**Drosophila melanogaster Pxd Peroxidase**

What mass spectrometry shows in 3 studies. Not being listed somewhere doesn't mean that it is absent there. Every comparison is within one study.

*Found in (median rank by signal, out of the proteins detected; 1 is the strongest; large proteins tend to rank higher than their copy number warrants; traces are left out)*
prepupa [#640 of 6900 (1 study)]
head [#780 of 5300 (1 study)]
larva [#1500 of 5100 (2 studies, 360 to 2700)]

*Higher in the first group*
Lsp2 RNAi vs lacZ RNAi control [adult female Drosophila melanogaster at day 4]: 2-fold (n=6)

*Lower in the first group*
POLγ exonuclease-deficient mtDNA mutator vs tamas wild-type control [whole third instar Drosophila melanogaster larvae]: 4.1-fold (n=4)
Lsp2 knockdown vs control [Drosophila melanogaster prepupae]: 1.6-fold (n=6)